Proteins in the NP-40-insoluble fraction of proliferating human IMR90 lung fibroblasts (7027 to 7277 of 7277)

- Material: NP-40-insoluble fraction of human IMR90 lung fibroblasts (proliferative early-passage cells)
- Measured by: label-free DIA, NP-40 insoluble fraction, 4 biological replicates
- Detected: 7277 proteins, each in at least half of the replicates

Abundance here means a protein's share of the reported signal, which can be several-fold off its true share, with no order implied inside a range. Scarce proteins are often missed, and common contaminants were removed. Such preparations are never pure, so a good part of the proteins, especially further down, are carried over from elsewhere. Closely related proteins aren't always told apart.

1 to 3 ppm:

| gene | accession | usual location |
| --- | --- | --- |
| ABHD2 | P08910 | cell projection and cilium |
| ADAMTS15 | Q8TE58 | secreted and extracellular space |
| ADI1 | Q9BV57 | cytoplasm and nucleus |
| AEN | Q8WTP8 | nucleus and nucleolus |
| AFF1 | P51825 | nucleus |
| ANAPC16 | Q96DE5 | cytoplasm and nucleus |
| ANO8 | Q9HCE9 | cell membrane |
| ARHGAP32 | A7KAX9 | postsynaptic density and cell projection |
| ARHGAP6 | O43182 | cytoplasm |
| ARHGEF10L | Q9HCE6 | cytoplasm |
| ARSA | P15289 | endoplasmic reticulum and lysosome |
| ASXL1 | Q8IXJ9 | nucleus |
| ATG4C | Q96DT6 | cytoplasm |
| ATP7B | P35670 | Golgi and late endosome |
| BLTP3B | A0JNW5 | cytoplasm and cytosol |
| BORCS6 | Q96GS4 | lysosome |
| BRCA2 | P51587 | nucleus and cytoplasm |
| C1orf174 | A0A7P0TAC3 |  |
| C9orf72 | Q96LT7 | cytoplasm and nucleus |
| CCDC97 | Q96F63 | nucleus |
| CCNI | Q14094 | nucleus |
| CENPN | Q96H22 | nucleus and chromosome |
| CEP41 | Q9BYV8 | cytoplasm and cytoskeleton |
| CGRRF1 | Q99675 | nucleus and endoplasmic reticulum |
| CHFR | Q96EP1 | nucleus and pml body |
| CHST7 | Q9NS84 | Golgi |
| CINP | Q9BW66 | nucleus |
| CNPY3 | Q9BT09 | endoplasmic reticulum |
| CNST | Q6PJW8 | cell membrane and Golgi |
| CPAP | Q9HC77 | cytoplasm and cytoskeleton |
| CPM | P14384 | cell membrane |
| CREB3 | O43889 | endoplasmic reticulum and Golgi |
| DCPS | Q96C86 | cytoplasm and nucleus |
| DDA1 | Q9BW61 |  |
| DGKI | O75912 | cell projection and axon |
| EEF1A2 | A0A2U3TZH3 |  |
| ELL2 | O00472 | nucleus |
| ERICH1 | Q86X53 |  |
| F2RL1 | P55085 | cell membrane |
| FAM171B | Q6P995 | cytoplasmic granule and membrane |
| FAM219B | Q5XKK7 |  |
| FBXO31 | Q5XUX0 | cytoplasm and cytoskeleton |
| FBXO46 | Q6PJ61 |  |
| FCHSD1 | Q86WN1 | cytoplasm and perikaryon |
| FMN2 | Q9NZ56 | cytoplasm and cytoskeleton |
| FPGT | O14772 | cytoplasm |
| FST | P19883 | secreted and nucleus |
| GDF15 | Q99988 | secreted |
| GINS1 | Q14691 | nucleus and chromosome |
| GPRIN1 | Q7Z2K8 | cell membrane and cell projection |
| GRAMD1B | A0A1B0GUD6 |  |
| GSTM4 | Q03013 | cytoplasm |
| GTDC1 | Q4AE62 | cytoplasm and nucleus |
| HELB | Q8NG08 | nucleus and cytoplasm |
| HEMK1 | Q9Y5R4 | mitochondrion |
| HMGXB3 | Q12766 | nucleus |
| ICE1 | Q9Y2F5 | nucleus and cajal body |
| IFIH1 | Q9BYX4 | cytoplasm and nucleus |
| IL37 | Q9NZH6 | cytoplasm and cytosol |
| ITPKC | Q96DU7 | nucleus and cytoplasm |
| ITPR1 | Q14643 | endoplasmic reticulum and cytoplasmic vesicle |
| KATNBL1 | Q9H079 | nucleus and cytoplasm |
| KCTD5 | Q9NXV2 | cytoplasm and cytosol |
| KCTD6 | Q8NC69 | cytoplasm and myofibril |
| KLHDC10 | Q6PID8 | nucleus and cytoplasm |
| LNX2 | Q8N448 |  |
| LPIN2 | Q92539 | nucleus and cytoplasm |
| LXN | Q9BS40 | cytoplasm |
| MAFG | O15525 | nucleus |
| MAP3K3 | Q99759 |  |
| MIA2 | Q96PC5 | endoplasmic reticulum |
| MMAB | Q96EY8 | mitochondrion |
| MRTFA | Q969V6 | cytoplasm and nucleus |
| NAA20 | P61599 | cytoplasm and nucleus |
| NAV2 | Q8IVL1 | nucleus |
| NDST2 | P52849 | Golgi |
| NEK3 | P51956 | cytoplasm and cell projection |
| NKAP | Q8N5F7 | nucleus |
| NOL4L | A0A087X0N3 |  |
| NRIP1 | P48552 | nucleus |
| NSUN3 | Q9H649 | mitochondrion |
| NTAQ1 | Q96HA8 | cytoplasm and cytosol |
| NUDT12 | Q9BQG2 | cytoplasm and peroxisome |
| OPLAH | O14841 | cytoplasm and cytosol |
| P4HTM | Q9NXG6 | endoplasmic reticulum |
| PAPPA | Q13219 | secreted |
| PCNX1 | Q96RV3 | membrane |
| PHF21A | Q96BD5 | nucleus |
| PHTF2 | Q8N3S3 | membrane |
| PIGM | Q9H3S5 | endoplasmic reticulum |
| POLL | Q9UGP5 | nucleus and chromosome |
| POLR3H | Q9Y535 | nucleus |
| PPCS | Q9HAB8 |  |
| PPP1R13B | Q96KQ4 | cytoplasm and nucleus |
| PPP1R35 | Q8TAP8 | cytoplasm and cytoskeleton |
| PRUNE2 | Q8WUY3 | cytoplasm |
| RAB3A | P20336 | cytoplasm and cytosol |
| RARA | P10276 | nucleus and cytoplasm |
| RC3H1 | Q5TC82 | cytoplasm and p-body |
| RECQL4 | O94761 | cytoplasm and nucleus |
| RERE | Q9P2R6 | nucleus |
| REV3L | O60673 | nucleus |
| RFX5 | P48382 | nucleus |
| RNF115 | Q9Y4L5 | cytoplasm and nucleus |
| RNF6 | Q9Y252 | nucleus and cytoplasm |
| RSBN1L | Q6PCB5 | nucleus |
| RTL6 | Q6ICC9 |  |
| RUNDC1 | Q96C34 |  |
| SGO2 | Q562F6 | nucleus and chromosome |
| SHB | Q15464 | cytoplasm and cell membrane |
| SHQ1 | Q6PI26 | cytoplasm and cytosol |
| SHROOM4 | Q9ULL8 | cytoplasm and cytoskeleton |
| SIMC1 | Q8NDZ2 | nucleus and pml body |
| SIRPA | P78324 | membrane |
| SLC44A1 | Q8WWI5 | cell membrane and mitochondrion |
| SLFN12 | Q8IYM2 | nucleus and cytoplasm |
| SNRNP48 | Q6IEG0 | nucleus |
| SORL1 | Q92673 | Golgi and endosome membrane |
| SPAG1 | Q07617 | cytoplasm and dynein axonemal particle |
| ST3GAL4 | Q11206 | Golgi and secreted |
| STAT5B | P51692 | cytoplasm and nucleus |
| STK11 | Q15831 | nucleus and cytoplasm |
| TAF1 | P21675 | nucleus |
| TAF1A | Q15573 | nucleus and nucleolus |
| TENM4 | Q6N022 | cell membrane and cell projection |
| TERF1 | P54274 | nucleus and cytoplasm |
| TFE3 | P19532 | cytoplasm and cytosol |
| TLK1 | Q9UKI8 | nucleus |
| TMCO6 | Q96DC7 | membrane |
| TMEM38B | Q9NVV0 | endoplasmic reticulum |
| TPCN1 | Q9ULQ1 | lysosome and endosome membrane |
| TTC33 | Q6PID6 |  |
| UBL7 | Q96S82 |  |
| UBN2 | Q6ZU65 |  |
| UBQLN4 | Q9NRR5 | nucleus and cytoplasm |
| USP30 | Q70CQ3 | mitochondrion |
| WTIP | A6NIX2 | cell junction and adherens junction |
| YAP1 | P46937 | cytoplasm and nucleus |
| ZBTB10 | Q96DT7 | nucleus |
| ZBTB17 | Q13105 | nucleus |
| ZMYM6 | O95789 | nucleus |
| ZNF276 | Q8N554 | nucleus and chromosome |
| ZNF324 | O75467 | nucleus |
| ZNF618 | Q5T7W0 | nucleus and chromosome |
| ZNF639 | Q9UID6 | nucleus |
| ZNF770 | Q6IQ21 | nucleus |
| ZNF771 | Q7L3S4 | nucleus |
| ZXDC | Q2QGD7 | nucleus |

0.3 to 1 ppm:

| gene | protein id | usual location |
| --- | --- | --- |
| AASDH | Q4L235 |  |
| ADCK5 | Q3MIX3 | membrane |
| AMPD3 | Q01432 |  |
| ASF1B | Q9NVP2 | nucleus and cytoplasm |
| ASPHD1 | Q5U4P2 | membrane |
| C1QTNF5 | Q9BXJ0 | secreted |
| CBARP | Q8N350 | cytoplasmic vesicle and secretory vesicle |
| CBR4 | Q8N4T8 | mitochondrion |
| CCSER2 | Q9H7U1 | cytoplasm and cytoskeleton |
| CEP112 | Q8N8E3 | cytoplasm and cytoskeleton |
| CEP152 | O94986 | cytoplasm and cytoskeleton |
| CFAP61 | Q8NHU2 | cytoplasm and cytoskeleton |
| CPED1 | A4D0V7 |  |
| DENND6A | Q8IWF6 | recycling endosome and cytoplasm |
| DGKD | Q16760 | membrane and clathrin-coated pit |
| DNAAF9 | Q5TEA3 |  |
| DNLZ | Q5SXM8 | mitochondrion |
| DONSON | Q9NYP3 | nucleus |
| ELF1 | P32519 | nucleus |
| ELF2 | Q15723 | nucleus |
| ELN | P15502 | secreted and extracellular space |
| ELP4 | A0A1W2PRJ0 |  |
| FOXJ3 | Q9UPW0 | nucleus |
| FUNDC1 | Q8IVP5 | mitochondrion |
| GDE1 | Q9NZC3 | cell membrane and cytoplasmic vesicle membrane |
| GLI3 | P10071 | nucleus and cytoplasm |
| GSS | P48637 |  |
| GTF2F1 | P35269 | nucleus |
| HASPIN | Q8TF76 | nucleus and chromosome |
| HDAC10 | Q969S8 | cytoplasm and nucleus |
| HEPH | Q9BQS7 | basolateral cell membrane |
| ING1 | Q9UK53 | nucleus |
| KAT6B | Q8WYB5 | nucleus |
| KCTD1 | A0A2U3U043 |  |
| KCTD13 | Q8WZ19 | nucleus |
| KDM3A | Q9Y4C1 | cytoplasm and nucleus |
| KDM4C | Q9H3R0 | nucleus |
| KLF10 | Q13118 | nucleus |
| KLF4 | O43474 | nucleus and cytoplasm |
| MAP2K5 | Q13163 |  |
| MDGA1 | Q8NFP4 | cell membrane |
| MED11 | Q9P086 | nucleus |
| MED31 | Q9Y3C7 | nucleus |
| MFSD9 | Q8NBP5 | membrane |
| MLLT10 | P55197 | nucleus |
| MRS2 | Q9HD23 | mitochondrion |
| MTMR12 | Q9C0I1 | cytoplasm and sarcoplasmic reticulum |
| NAA80 | Q93015 | cytoplasm and cytosol |
| NHSL1 | Q5SYE7 |  |
| NIPA1 | Q7RTP0 | cell membrane and early endosome |
| NPR3 | P17342 | cell membrane |
| OTUD3 | Q5T2D3 | cytoplasm and nucleus |
| PCBP3 | P57721 | cytoplasm |
| PCF11 | O94913 | nucleus |
| PCGF6 | Q9BYE7 | nucleus |
| PCNX4 | Q63HM2 | membrane |
| PDP2 | Q9P2J9 | mitochondrion |
| PEX19 | P40855 | cytoplasm and peroxisome |
| PLCL2 | Q9UPR0 | cytoplasm |
| PLEKHG4B | Q96PX9 | basal cell membrane and cell junction |
| PPP1R12B | O60237 | cytoplasm and cytoskeleton |
| PRDM15 | P57071 | nucleus |
| PRR3 | P79522 |  |
| RASGRF2 | O14827 | cytoplasm and cell membrane |
| RILPL1 | Q5EBL4 | cytoplasm and cytosol |
| RUBCN | Q92622 | late endosome and lysosome |
| SATB2 | Q9UPW6 | nucleus |
| SCLY | Q96I15 | cytoplasm and cytosol |
| SH2B3 | Q9UQQ2 |  |
| SHROOM1 | Q2M3G4 | cytoplasm and cytoskeleton |
| SKIL | P12757 |  |
| SLC25A38 | Q96DW6 | mitochondrion |
| SLC35D2 | Q76EJ3 | Golgi |
| SLX4IP | Q5VYV7 |  |
| SNX30 | Q5VWJ9 | early endosome membrane |
| SPATA13 | Q96N96 | cytoplasm and cell projection |
| TBC1D12 | O60347 | endosome |
| TBXAS1 | P24557 | endoplasmic reticulum |
| TEX2 | Q8IWB9 | endoplasmic reticulum and nucleus |
| TGFBR3 | Q03167 | cell membrane and secreted |
| TIGD2 | Q4W5G0 | nucleus |
| UBE2Q2 | Q8WVN8 | cytoplasm |
| ZBED5 | Q49AG3 |  |
| ZBTB20 | Q9HC78 | nucleus |
| ZDHHC12 | Q96GR4 | Golgi and endoplasmic reticulum |
| ZNF274 | Q96GC6 | cytoplasm and nucleus |
| ZNF646 | O15015 | nucleus |
| ZSWIM6 | Q9HCJ5 |  |

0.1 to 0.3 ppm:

| symbol | protein id | usual location |
| --- | --- | --- |
| ALPK2 | Q86TB3 | basolateral cell membrane |
| ARHGAP39 | Q9C0H5 | nucleus |
| BCOR | Q6W2J9 | nucleus |
| FAM76B | Q5HYJ3 | nucleus |
| MCC | P23508 | cell membrane and cell projection |
| PAQR7 | Q86WK9 | cell membrane |
| SALL2 | Q9Y467 | nucleus |
| SLC41A2 | Q96JW4 | cell membrane |
| SNAPC1 | Q16533 | nucleus |
| SNCAIP | Q9Y6H5 | cytoplasm |
| SNPH | O15079 | membrane and synapse |
| TATDN2 | Q93075 | nucleus |
| TOR2A | Q5JU69 | endoplasmic reticulum |
| ZC3H12C | Q9C0D7 |  |

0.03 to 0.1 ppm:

| gene | accession | usual location |
| --- | --- | --- |
| SS18L1 | O75177 | nucleus and chromosome |